## SEMA4C Semaphorin-4C, Homo sapiens

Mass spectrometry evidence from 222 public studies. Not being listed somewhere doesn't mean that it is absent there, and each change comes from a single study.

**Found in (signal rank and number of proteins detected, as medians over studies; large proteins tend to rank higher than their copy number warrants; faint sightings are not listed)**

K029A cells; rank 900 of 6600 (1 study)
451Lu cells; rank 980 of 4000 (1 study)
ACH-3P cells; rank 880 of 2600 (1 study)
MNT-1 cells; rank 1300 of 5800 (2 studies, 1100 to 1600)
COR-L24 cells; rank 1800 of 8500 (1 study)
TT cells; rank 2100 of 8100 (1 study)
myotubes; rank 1600 of 4800 (1 study)
BeWo b30 cells; rank 1500 of 4000 (1 study)
hESC-derived organoids; rank 2200 of 7200 (1 study)
SW480 cells; rank 2200 of 6900 (3 studies, 820 to 5000)
Ewing sarcoma cells; rank 2400 of 7300 (1 study)
MCF-7 cells; rank 2300 of 6900 (15 studies, middle half 2000 to 3800)
placenta barrier model; rank 2400 of 7000 (1 study)
1411H cells; rank 1400 of 2100 (1 study)
KM12C cells; rank 2500 of 6800 (1 study)
iPSC-derived microglia; rank 2600 of 6700 (2 studies, 1900 to 3200)
melanoma; rank 2700 of 7300 (1 study)
AML cells; rank 2600 of 6600 (1 study)
induced neurons; rank 2900 of 7600 (3 studies, 1400 to 3800)
KM12SM cells; rank 2700 of 6700 (1 study)
PEO1 cells; rank 2700 of 6300 (1 study)
small airway; rank 1800 of 2600 (1 study)
SK-MEL-28 cells; rank 3600 of 11000 (1 study)
IMR-90 cells; rank 3100 of 7500 (1 study)
honeycomb cyst airway; rank 2100 of 3500 (1 study)
HAP1 cells; rank 3400 of 8600 (3 studies, 2100 to 6200)
iPSC-derived cortical neurons; rank 2500 of 4600 (1 study)
iPSC-derived neural cells; rank 3400 of 8300 (1 study)
NB1 cells; rank 3500 of 8300 (2 studies, 2500 to 4600)
iPSC-derived endothelial cells; rank 3300 of 6700 (1 study)
DU145 cells; rank 3100 of 6000 (1 study)
iPSC-derived neurons; rank 3300 of 6800 (6 studies, 2300 to 4300)
SW620 cells; rank 3500 of 7300 (2 studies, 1700 to 5400)
trophectoderm-like cells; rank 3900 of 8600 (1 study)
A673 cells; rank 3300 of 6300 (1 study)
soleus muscle; rank 3200 of 5800 (1 study)
iPSC-derived dopaminergic neurons; rank 3900 of 8800 (1 study)
Merkel cell carcinoma xenograft tumor (Homo sapiens with Mus musculus); rank 4400 of 11000 (1 study)
lung adenocarcinoma cells; rank 3700 of 7100 (2 studies, 3400 to 3900)
induced pluripotent stem cells; rank 3800 of 7800 (11 studies, middle half 2800 to 4400)
iPSC-derived cardioids; rank 3000 of 4600 (1 study)
OV231 cells; rank 3700 of 7200 (1 study)
K562 cells; rank 3600 of 6600 (10 studies, middle half 2700 to 4600)
iPSC-derived cardiomyocytes; rank 4100 of 8600 (2 studies, 3800 to 4400)
MCF7 and T47D cells; rank 3800 of 7400 (1 study)
glioblastoma; rank 3500 of 6000 (2 studies, 420 to 6600)
embryonic stem cells; rank 3800 of 7100 (4 studies, 3400 to 4100)
MV4-11 cells; rank 3700 of 6600 (2 studies, 2100 to 5300)
iPSC-derived cardiomyocyte differentiation culture; rank 3000 of 4400 (1 study)
OVCAR-3 cells; rank 4300 of 8700 (2 studies, 3300 to 5300)
NT2-D1 cells; rank 3300 of 5000 (1 study)
WM239A cells; rank 3900 of 7200 (1 study)
MDA-MB-231 cells; rank 4500 of 9400 (3 studies, 2700 to 6500)
prefrontal cortex; rank 4400 of 8500 (1 study)
choroid plexus organoids; rank 3800 of 6300 (1 study)
A549 cells (Homo sapiens with Influenza A virus); rank 4400 of 8600 (1 study)
Huh7 cells; rank 4400 of 8600 (4 studies, 2200 to 5700)
H460 cells; rank 3900 of 6500 (1 study)
white matter; rank 4000 of 6900 (1 study)
NCI-H929 cells; rank 4600 of 8500 (1 study)
SH-SY5Y cells; rank 4500 of 8100 (6 studies, 3600 to 4700)
A375 cells; rank 4300 of 7400 (4 studies, 3600 to 4700)
cardiac organoids; rank 4000 of 6600 (1 study)
1321N1 cells; rank 5200 of 11000 (1 study)
A549 cells; rank 4500 of 8000 (2 studies, 4400 to 4600)
HepG2 cells; rank 4600 of 8200 (7 studies, 2100 to 5600)
iPSC-derived neuronal cells; rank 4500 of 7600 (1 study)
mesenchymal stem cells; rank 4200 of 6800 (1 study)
NCI-H1568 cells; rank 4300 of 7200 (1 study)
HEK293 cells; rank 4900 of 9000 (4 studies, 4400 to 6100)
SEM cells; rank 4700 of 8100 (1 study)
telencephalic organoids; rank 4000 of 5900 (1 study)
Mast97 cells; rank 5000 of 8700 (1 study)
D283 Med cells; rank 5300 of 9600 (1 study)
brain; rank 4300 of 6300 (1 study)
cerebral organoids; rank 4800 of 7700 (2 studies, 4600 to 5000)
hippocampal graft (Homo sapiens with Mus musculus); rank 4800 of 7600 (1 study)
neural progenitor cells; rank 4800 of 7500 (2 studies, 4700 to 5000)
HT-1080 cells; rank 5200 of 8500 (2 studies, 4900 to 5400)
iPSC-derived cardiac cells; rank 4700 of 6800 (1 study)
embryoid bodies; rank 4800 of 7200 (1 study)
HEK293T cells; rank 5200 of 8600 (3 studies, 4800 to 5600)
fibroblasts; rank 4900 of 7600 (1 study)
SU.86.86 cells; rank 5000 of 7900 (1 study)
foreskin fibroblasts; rank 5400 of 9000 (1 study)
lentoid bodies; rank 5400 of 8700 (1 study)
BT-20 cells; rank 5200 of 8100 (1 study)
MEL202 R625G-DEG cells; rank 5200 of 7900 (1 study)
22Rv1 cells; rank 5100 of 7300 (1 study)
ovarian tumor; rank 5400 of 8100 (2 studies, 4600 to 6200)
MD55A3 cells; rank 5300 of 7700 (1 study)
PANC-1 cells; rank 5700 of 8600 (1 study)
PC-3 cells; rank 5800 of 9000 (1 study)
MAST109 cells; rank 5700 of 8700 (1 study)
kidney tubular epithelial cells; rank 5900 of 9200 (1 study)
medulloblastoma; rank 5600 of 8200 (1 study)
lung; rank 5800 of 8800 (1 study)
NCI-H660 cells; rank 6000 of 9500 (1 study)
medulloblastoma tumor; rank 5700 of 8300 (1 study)
HUVEC; rank 5900 of 8900 (2 studies)
HCT116 cells; rank 6200 of 9900 (2 studies, 5800 to 6600)
MIA PaCa-2 cells; rank 5800 of 8600 (1 study)
KCNR cells; rank 5900 of 8700 (1 study)
JJN-3 cells; rank 5800 of 8400 (1 study)
colorectal tumor; rank 6500 of 10000 (1 study)
LS180 cells; rank 7300 of 11000 (1 study)

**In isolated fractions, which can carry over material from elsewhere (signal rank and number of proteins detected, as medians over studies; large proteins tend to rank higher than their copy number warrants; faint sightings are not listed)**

JEG-3 cells, extracellular vesicles (Homo sapiens with Zika virus); rank 150 of 1600 (1 study)
JEG-3 cells, extracellular vesicles; rank 160 of 1600 (1 study)
MIA PaCa-2 cells, cell surface; rank 260 of 1300 (1 study)
MIA PaCa-2 cells, culture medium; rank 270 of 1100 (1 study)
MCF-7 cells, extracellular vesicles; rank 380 of 2000 (1 study)
PANC-1 cells, culture medium; rank 310 of 1200 (1 study)
RS4;11 cells, cell surface; rank 630 of 2600 (1 study)
REH cells, cell surface; rank 670 of 2300 (1 study)
neuroblastoma xenograft, plasma membrane; rank 960 of 4500 (1 study)
colorectal cancer organoids, culture medium; rank 1000 of 3700 (1 study)
IMR-5 cells, plasma membrane; rank 1200 of 4500 (1 study)
SH-SY5Y cells, plasma membrane; rank 1200 of 4600 (1 study)
engineered vascular tissue, ECM-enriched extract (guanidine); rank 1600 of 7800 (1 study)
NBL-S cells, plasma membrane; rank 1300 of 4800 (1 study)
A549 cells, early endosomes (Homo sapiens with Influenza A virus); rank 1800 of 7400 (1 study)
LS1034 cells, culture medium; rank 1600 of 5700 (1 study)

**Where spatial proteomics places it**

plasma membrane (UniProt gives postsynaptic density membrane and cytoplasmic vesicle); U2OS cells, iNeurons, A549 cells
Golgi apparatus, including endosome and lysosome (UniProt gives postsynaptic density membrane and cytoplasmic vesicle); MCF7 cells
lysosome (UniProt gives postsynaptic density membrane and cytoplasmic vesicle); SGBS preadipocytes

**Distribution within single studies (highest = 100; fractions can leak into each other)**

autonomic ganglia cancer cell lines 100, bone cancer cell lines 56, soft tissue cancer cell lines 51, central nervous system cancer cell lines 45, down to thyroid cancer cells 18
MCF7 cells 100, HCC1569 cells 63, LCC2 cells 44, HCC1187 cells 38, down to HCC1937 cells 22
MCF7 cells 100, MDA-MB-157 cells 38, SUM149PT cells 36, CAL-51 cells 29, down to HCC1419 cells 20
HCC1599 cells 100, SUM185PE cells 97, HCC2157 cells 93, BT-549 cells 72, down to MDA-MB-453 cells 53
embryonic stem cells 100, embryoid bodies 82, foreskin fibroblasts 58
embryoid bodies 100, embryonic stem cells 71, foreskin fibroblasts 32
RS4;11 cells cell surface 100, REH cells cell surface 94, SEM cells cell surface 52, BV-173 cells cell surface 50, down to SUP-B15 cells cell surface 26
SK-MEL-1 cells 100, SH-4 cells 27, RPMI-7951 cells 19, SK-MEL-3 cells 19, down to A375 cells 12
697 cells 100, CCRF-SB cells 83, COG-LL-356h cells 69, SEM cells 66, down to NALL-1 cells 16
COR-L24 cells 100, TT cells 82, SU.86.86 cells 10, KYSE-270 cells 5
SNU-182 cells 100, HepG2 cells 16, Huh7 cells 15, Hep3B cells 11, down to HLE cells 3
NCI-H23 cells culture medium 100, NCI-H1437 cells culture medium 46, NCI-H1975 cells culture medium 30
fractions of neural stem cells: nucleus 100, whole 49, cytosol 35
fractions of HEK293T cells: REEP5-positive ER membrane vesicles 100, microsomes 59, whole 16
fractions of MDA-MB-231 cells: small extracellular vesicles 100, blebbisomes 91, motile vesicles 71, large extracellular vesicles 39

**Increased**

human A375 melanoma cells; CR-1-31-B (10 nM, 36 h) vs DMSO: 1.8× (n=4)
human acute myeloid leukaemia cells; TGS1 knockdown vs control shRNA: 2.5× (n=3)
primary human coronary artery endothelial cells cultured for 7 days; 1% O2 vs 20% O2 for 7 days: quantified only in 1% O2 (n=5)
embryoid bodies differentiated from human HS980 embryonic stem cells vs human HS980 embryonic stem cells; embryoid body differentiation vs undifferentiated stem cells: 1.4× (n=3)
human Hap1 cells; chloroquine vs untreated, both DDI2 knockout: 1.5× (n=2)
human HEK293T cells; MG132 vs DMSO in complete medium: 1.8× (n=4)
human HFFF-TERT fibroblasts, cell-surface glycoprotein enrichment; vaccinia virus infection (18 h) vs mock: 1.7× (n=2)
human HT-1080 fibrosarcoma cells; elesclomol with CuCl2 vs vehicle (DMSO): 1.8× (n=3)
human Huh7 hepatoma cells; 10 mM FAC vs untreated: 1.9× (n=4)
human Huh7 hepatoma cells; 10 mM FAC with copper vs untreated: 1.8× (n=4)
human hiPSC-derived Ngn2-induced neurons vs human hiPSCs; Ngn2-induced neurons (18 days) vs hiPSCs: 2.9× (n=2)
human iPSC-derived NGN2-induced glial-free excitatory neurons (igNeurons) differentiated from iPSCs; 9 days of differentiation vs undifferentiated iPSCs: 3× (n=3)
human iPSC-derived NGN2-induced glial-free excitatory neurons (igNeurons) differentiated from iPSCs; day 40 neurons vs undifferentiated iPSCs: 2.4× (n=3)
human iPSC-derived cells carrying doxycycline-inducible NGN2, cultured feeder-free; day 7 of neuronal induction vs undifferentiated iPSCs: 2.2× (n=3)
human iPSC-derived cells carrying doxycycline-inducible NGN2, cultured feeder-free; day 14 of neuronal induction vs undifferentiated iPSCs: 2.4× (n=3)
human induced pluripotent stem cells 201B7 vs human dermal fibroblasts HDF1388 in culture; iPSC 201B7 vs parental dermal fibroblasts: quantified only in iPSC (n=3)
human KOLF2.1J iPSCs differentiated into neurons in culture; day 7 of neuronal differentiation vs undifferentiated iPSCs: 2.6× (n=5)
human KOLF2.1J iPSCs differentiated into neurons in culture; day 10 of neuronal differentiation vs undifferentiated iPSCs: 3.1× (n=5)
human KOLF2.1J iPSCs differentiated into neurons in culture; day 14 of neuronal differentiation vs undifferentiated iPSCs: 3.5× (n=5)
human KOLF2.1J iPSCs differentiated into neurons in culture; day 21 of neuronal differentiation vs undifferentiated iPSCs: 3.4× (n=5)
human KOLF2.1J iPSCs differentiated into neurons in culture; day 28 of neuronal differentiation vs undifferentiated iPSCs: 2.5× (n=5)
human NGN3-inducible iPSC-derived neurons (NGN3m line) differentiated in culture; day 5 vs day 0 of doxycycline-induced NGN3 differentiation: 1.5× (n=3)
human NGN3-inducible iPSC-derived neurons (NGN3m line) differentiated in culture; day 5 vs day 3 of doxycycline-induced NGN3 differentiation: 2.5× (n=3)
human Ff-I01 iPSCs differentiated into hepatocyte-like cells in 2D culture; day 7 of differentiation vs day 0 iPSCs: 1.8× (n=3)
human Ff-I01 iPSCs differentiated into hepatocyte-like cells in 2D culture; day 9 of differentiation vs day 0 iPSCs: 1.6× (n=3)
human Ff-I01 iPSCs differentiated into hepatocyte-like cells in 2D culture; day 11 of differentiation vs day 0 iPSCs: 1.5× (n=3)
human Ff-I01 iPSCs differentiated into hepatocyte-like cells in 2D culture; day 13 of differentiation vs day 0 iPSCs: 1.4× (n=3)
lysosomes isolated by Lyso-IP from human K562 CRISPRi cells (total lysosomal extract); MYLIP knockdown vs non-targeting control: 1.3× (n=3)
lysosomes isolated by Lyso-IP from human K562 CRISPRi cells (total lysosomal extract); ATP6V1E1 knockdown vs non-targeting control: 4.6× (n=3)
human LUHMES cells differentiated towards neurons in culture; day 15 of differentiation vs day 0, wild type: quantified only in WT day 15 (n=3)
human OMM2.5 uveal melanoma cells expressing Cas9 with a doxycycline-inducible CDS2 sgRNA; doxycycline-induced CDS2 knockout vs DMSO vehicle: 1.6× (n=3)
retinoic acid-differentiated human SH-SY5Y neuroblastoma cells; BCH-HSP-C01 vs DMSO vehicle, in AP4B1 wild type cells: 1.6× (n=6)
human SH-SY5Y neuroblastoma cells; differentiated vs undifferentiated, wild type: 2.5× (n=3)
human SH-SY5Y neuroblastoma cells; retinoic acid then retinoic acid plus TPA in 10% FBS for 6 days vs undifferentiated: 1.8× (n=3)
human SH-SY5Y neuroblastoma cells; retinoic acid in 3% FBS for 6 days vs undifferentiated: 2.3× (n=3)

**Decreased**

human Caco-2 cells; SARS-CoV-2 infection (24 h) vs mock: 1.4× (n=3)
differentiated epithelial cells of human colon organoids grown in vitro vs stem cells of human colon organoids grown in vitro; differentiated cells vs stem cells: 2× (n=3)
cultured human cells; covalent PIN1 inhibitor CL41 vs DMSO: 1.6× (n=2)
cultured human cells; covalent PIN1 inhibitor CL71 vs DMSO: 1.3× (n=2)
secreted proteins in conditioned medium of cultured human cells; STM METTL3 inhibitor vs DMSO: 1.3× (n=4)
human HCT116 cells with auxin-inducible degron-tagged UPF1; auxin-induced UPF1 depletion (12 h) vs DMSO: 1.5× (n=3)
human HCT116 cells with auxin-inducible degron-tagged UPF1; auxin-induced UPF1 depletion (24 h) vs DMSO: 1.8× (n=4)
human HEK293 wild-type cells; hypoxia (1% O2, 1 week) vs normoxia (21% O2): 2.3× (n=3)
human HEK293T cells; chronic heat stress 39 °C for 4 days vs 37 °C, wild type: 2.2× (n=3)
human HEK293T cells; miR-34a vs negative control siRNA: 1.3× (n=5)
human HEK293T cells; MARCHF6 knockout vs non-targeting control: 1.8× (n=3)
human HepG2 hepatoma cells; acetaminophen vs DMSO vehicle: 1.8× (n=3)
secreted proteins in serum-free conditioned medium of human HS-5 bone marrow stromal cells; LYN knockout vs wild type: quantified only in LYN WT (n=3)
NP-40-soluble fraction of human IMR90 lung fibroblasts; replicative senescent vs proliferative: 1.7× (n=4)
NP-40-soluble fraction of human IMR90 lung fibroblasts; replicative senescent vs proliferative, both ATP-supplemented: 1.7× (n=4)
total lysate of human IMR90 lung fibroblasts; replicative senescent vs proliferative: 2.1× (n=4)
proliferative early-passage human IMR90 lung fibroblasts; Inflachromene (5 days) vs untreated: 2× (n=3)
human IMR90 lung fibroblasts; replicative senescence vs proliferative cells: 1.6× (n=4)
human IMR90 lung fibroblasts; replicative senescence vs proliferative, both treated with 8 uM Bortezomib for 4 h: 1.6× (n=4)
H9 human embryonic stem cells differentiating into induced neurons by NGN2 induction; day 1 vs day 0 of neuronal differentiation: 1.8× (n=2)
H9 human embryonic stem cells differentiating into induced neurons by NGN2 induction; day 2 vs day 0 of neuronal differentiation: 1.5× (n=2)
human induced pluripotent stem cells differentiated into keratinocytes in culture; day 17 of differentiation vs day 0: 2.9× (n=5)
human induced pluripotent stem cells differentiated into keratinocytes in culture; passage 0 vs day 17 of differentiation: 1.9× (n=5)
human NGN3-inducible iPSC-derived neurons (NGN3m line) differentiated in culture; day 1 vs day 0 of doxycycline-induced NGN3 differentiation: 1.8× (n=3)
human NGN3-inducible iPSC-derived neurons (NGN3m line) differentiated in culture; day 3 vs day 0 of doxycycline-induced NGN3 differentiation: 1.6× (n=3)
human iPSC-derived (KOLF2.1J) neurons differentiated for 21 days; HSV-1 (MOI 1, 5 days) vs mock infection: 2× (n=3)
human Ff-I01 iPSCs differentiated into hepatocyte-like cells in 2D culture; day 21 of differentiation vs day 0 iPSCs: 1.4× (n=3)
human JMSU1 bladder cancer cells; erdafitinib-resistant vs parental: 1.7× (n=3)
human K029A melanoma cells; chronic BRAF-inhibitor resistant vs parental, both DMSO-treated: 5× (n=3)
human K562 leukemia cells; CDS2 knockout vs control sgRNA: 2.7× (n=4)
human K562 chronic myeloid leukemia cells and their imatinib-resistant derivative ImR; imatinib-resistant ImR vs parental K562, both drug-free: 1.5× (n=4)
primary human kidney proximal tubular epithelial cells (hTECs) expanded in culture; TGF-β for 48 h (samples labelled tgfb_2ug) vs untreated: 1.5× (n=3)
human MCF-7 breast cancer cells; FGF2 (24 h) vs control: 1.6× (n=3)
human MCF7 breast cancer cells; STARD7 shRNA knockdown vs control shRNA: 2.1× (n=3)
human MCF7 breast cancer cells; long-term estrogen-deprived (LTED) vs parental, both serum-starved and unstimulated: 5.2× (n=3)
human MCF7 breast cancer cells; tamoxifen-resistant (TAMR) vs parental, both serum-starved and unstimulated: 5.1× (n=3)
human MCF7 breast cancer cells; long-term estrogen-deprived (LTED) cells in their own estrogen-free medium vs parental cells in normal medium: 2.8× (n=3)
human MCF7 breast cancer cells; tamoxifen-resistant (TAMR) cells with 4-hydroxytamoxifen vs parental cells in normal medium: 4.4× (n=3)
human MCF7 breast cancer cells; long-term estrogen deprivation vs parental regular medium: 3.9× (n=3)
human MDA-MB-231 breast cancer cells; palbociclib (7 days) vs DMSO, serum-free medium for the last 24 h: 1.5× (n=3)
serum-free culture medium of human MDA-MB-231 breast cancer cells; palbociclib (7 days) vs DMSO: 2.7× (n=3)
pancreatic cells differentiated in vitro from human embryonic stem cell line HUES8; day 59 duct-like organoids vs day 13 pancreatic progenitors: 1.4× (n=3)
human induced pluripotent stem cell-derived retinal pigment epithelium monolayers; 12 h after enzymatic dissociation vs undissociated monolayer: 1.4× (n=3)
human induced pluripotent stem cell-derived retinal pigment epithelium monolayers; 48 h after enzymatic dissociation vs undissociated monolayer: 1.5× (n=3)
in vitro differentiated human SGBS adipocytes; 10 µM TBBPA vs DMSO (8 days): quantified only in DMSO 8 days (n=4)
human SKOV3-IP1 ovarian cancer cells; 500 nM decitabine vs untreated: quantified only in control (n=3)
human SW620 colorectal adenocarcinoma cells vs human SW480 colorectal adenocarcinoma cells; SW620 vs SW480 cells: 1.3× (n=3)
chromatin fraction of human U2OS cells; H2O2 (60 min) vs untreated: quantified only in untreated (n=4)

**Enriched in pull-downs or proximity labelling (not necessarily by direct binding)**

streptavidin pull-downs from human A2780 ovarian cancer cells expressing mycBirA*; mycBirA*-Rab11a vs mycBirA* alone: quantified only in Rab11a (n=4)
streptavidin pull-downs from human A2780 ovarian cancer cells expressing mycBirA*; mycBirA*-Rab25 vs mycBirA* alone: quantified only in Rab25 (n=4)
streptavidin pull-downs of surface proximity-biotinylated proteins from human BLM melanoma cells; anti-PD-L1 proximity biotinylation pull-down vs IgG1 isotype control: 3.3× (n=3)
avidin pull-downs from cultured human epithelial cells surface-labelled on ice; furan-biotin BF6 with NBS oxidation vs DMSO only: quantified only in BF6 + NBS (n=3)
streptavidin pull-downs of biotinylated proteins from human HEK293 cells; TurboID-CFTR WT pull-down vs non-transfected cells: quantified only in TurboID-CFTR WT (n=4)
GFP-Trap pull-downs from human HEK293 cells overexpressing EGFP-tagged constructs; EGFP-MAST1 truncation mast27 pull-down vs EGFP alone: quantified only in MAST1 trunc 27 (n=3)
GFP-Trap pull-downs from human HEK293 cells overexpressing EGFP-tagged constructs; EGFP-MAST1 truncation mast116 pull-down vs EGFP alone: quantified only in MAST1 trunc 116 (n=3)
GFP-Trap pull-downs from human HEK293 cells overexpressing EGFP-tagged constructs; EGFP-MAST1 truncation mast168 pull-down vs EGFP alone: quantified only in MAST1 trunc 168 (n=3)
anti-FLAG pull-downs from human HEK293T cells; FLAG-SCRIB pull-down vs control pull-down: quantified only in SCRIB bait (n=9)
streptavidin pull-downs from human HEK293T cells; miniTurbo-CSNK1G1 (30 min biotin) vs miniTurbo-V5 alone (60 min biotin): quantified only in CK1γ1 bait (n=3)
streptavidin pull-downs from human HEK293T cells; miniTurbo-CSNK1G2 (30 min biotin) vs miniTurbo-V5 alone (60 min biotin): quantified only in CK1γ2 bait (n=3)
streptavidin pull-downs from human HEK293T cells; miniTurbo-CSNK1G3 (30 min biotin) vs miniTurbo-V5 alone (60 min biotin): quantified only in CK1γ3 bait (n=3)
streptavidin pull-downs from ER membrane fractions of human HEK293T cells treated with oleic acid; TurboID-TMEM120A vs TurboID-NES: 8.7× (n=3)
streptavidin pull-downs from human HEK293 T-REx cells expressing BirA*-FLAG fusions, induced with tetracycline and treated with biotin; EPHA2-BirA*-FLAG BioID vs YFP-BirA*-FLAG control: quantified only in EPHA2 BioID (n=3)
streptavidin pull-downs from a human pancreatic cell line (KP4, Suit-2 or h6c7) expressing BirA* constructs; BirA*-KRasG12V pull-down vs BirA* alone, cells on plastic dishes: quantified only in KRas plastic (n=3)
streptavidin pull-downs from patient-derived glioblastoma culture U3017MG; surface-biotinylated capture vs control capture, hypoxia: quantified only in Surface hypoxia (n=3)
streptavidin pull-downs from patient-derived glioblastoma culture U3017MG; endocytosed biotinylated capture vs control capture, hypoxia: quantified only in Endocytosed hypoxia (n=3)
anti-rabbit IgG and antibody pull-downs from human PC-3M prostate cancer cells; anti-KMT9α pull-down vs rabbit IgG: quantified only in KMT9α IP (n=3)

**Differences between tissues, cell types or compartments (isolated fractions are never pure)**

conditioned medium of human DiFi colorectal cancer cells; supermeres vs extracellular vesicle pellet, 2D culture: quantified only in Supermere 2D (n=3)
Homo sapiens; foreskin fibroblasts vs H9 embryonic stem cells: 1.7× lower (n=3)
Homo sapiens; foreskin fibroblasts vs HS980 embryonic stem cells: 2.3× lower (n=3)
human HEK293T cells expressing cleavable epitope-tagged REEP5; microsomes vs cell lysate: 3.5× higher (n=3)
Homo sapiens; HUVECs vs iPSCs: 2.8× lower (n=3)
human neural stem cells; nucleus vs cytosol: 2.3× higher (n=4)
Homo sapiens cell surface; RS4;11 B-ALL cells vs EBV B lymphoblastoid cells: 2.5× higher (n=3)

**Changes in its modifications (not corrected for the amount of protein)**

S488 phosphorylation (Q9C0C4): human OVCAR5 ovarian cancer cells; cisplatin for 24 h vs untreated, V5 control cells: quantified only in V5 untreated (n=4)
S717 phosphorylation (Q9C0C4): human NCI-H358 lung cancer cells; MRTX1257 (72 h) vs DMSO: 1.8× lower (n=4)
S717 phosphorylation (Q9C0C4): human MCF-7 breast cancer cells; FGF4 (1 h) vs untreated: 3.2× higher (n=3)
S717 phosphorylation (Q9C0C4): human PANC-1 pancreatic carcinoma cells; vvDD-IL2 vaccinia virus infection vs mock: 1.9× higher (n=4)
S760 phosphorylation (Q9C0C4): human DLD-1 cells; 10% serum (10 min) vs untreated: 3.5× lower (n=4)
S772 phosphorylation (Q9C0C4): human cardiac myocytes (HCM) in culture; 10% serum (10 min) vs untreated: 6.7× lower (n=4)
S772 phosphorylation (Q9C0C4): human DLD-1 cells; 10% serum (10 min) vs untreated: 3.8× lower (n=4)
Y789 phosphorylation (Q9C0C4): human K562 chronic myeloid leukemia cells and their imatinib-resistant derivative ImR; imatinib-resistant ImR vs parental K562, both drug-free: 3× lower (n=4)